== HSPA5 Endoplasmic reticulum chaperone BiP, Cricetulus griseus [G3I8R9] ==

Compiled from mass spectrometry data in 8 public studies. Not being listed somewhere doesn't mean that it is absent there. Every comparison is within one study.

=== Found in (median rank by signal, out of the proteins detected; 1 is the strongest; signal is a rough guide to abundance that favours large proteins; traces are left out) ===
- CHO-K1GS cells	rank 1 of 4700 (1 study)
- CHO-K1 cells	rank 4 of 3000 (5 studies, 1 to 23)
- V79 cells	rank 5 of 2200 (1 study)

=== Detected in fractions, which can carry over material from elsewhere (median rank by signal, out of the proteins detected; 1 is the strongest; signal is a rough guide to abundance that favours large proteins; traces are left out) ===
- CHO cells, subcellular fractions pooled	rank 2 of 4600 (1 study)
- CHO cells, culture medium	rank 10 of 1400 (1 study)
- CHO-K1 cells, culture medium	rank 7 of 100 (1 study)
- CHO-K1 cells, microvesicles	rank 18 of 300 (1 study)
- CHO-K1 cells, extracellular vesicles	rank 20 of 280 (1 study)

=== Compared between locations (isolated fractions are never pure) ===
- Cricetulus griseus CHO-K1 cells; small extracellular vesicles vs microvesicles, late death phase: 4.6× higher (n=2)